## Liver organic acids after GalNAc-siRNA knockdown of ChREBP in high-fat/high-sucrose-fed rats

ChREBP (carbohydrate response element-binding protein) is a transcription factor that switches on genes of glycolysis, fructose metabolism and lipogenesis when carbohydrate is plentiful. Male obese-prone Sprague Dawley rats on a high-fat, high-sucrose diet received repeated doses of a hepatocyte-targeted GalNAc-siRNA against ChREBP or a non-targeting control siRNA. Lactate, pyruvate and TCA cycle acids were then measured in rapidly frozen liver.

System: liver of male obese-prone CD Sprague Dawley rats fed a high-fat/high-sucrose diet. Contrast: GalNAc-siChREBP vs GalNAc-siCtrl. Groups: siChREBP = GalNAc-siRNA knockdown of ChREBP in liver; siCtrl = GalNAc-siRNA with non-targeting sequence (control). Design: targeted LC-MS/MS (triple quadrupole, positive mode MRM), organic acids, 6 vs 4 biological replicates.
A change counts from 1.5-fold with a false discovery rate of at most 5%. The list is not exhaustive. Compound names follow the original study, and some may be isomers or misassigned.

Of 7 compounds compared, 3 were higher and 1 lower in “siChREBP” than in “siCtrl”.

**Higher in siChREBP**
• Isocitric acid: 2.3x, 6/6 agree, q=0.0005
• Citric acid: 2.2x, 6/6 agree, q=0.001
• Lactic acid: 1.5x, 6/6 agree, q=0.008

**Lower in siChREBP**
• Oxaloacetic acid: 1.8x, 6/6 agree, q=0.003

Citrate and isocitrate are both about twice as high with ChREBP knockdown, while oxaloacetate is lower. This is consistent with reduced supply of anaplerotic carbon into the cycle. Pyruvate is not among the changed acids even though pyruvate kinase is a ChREBP target.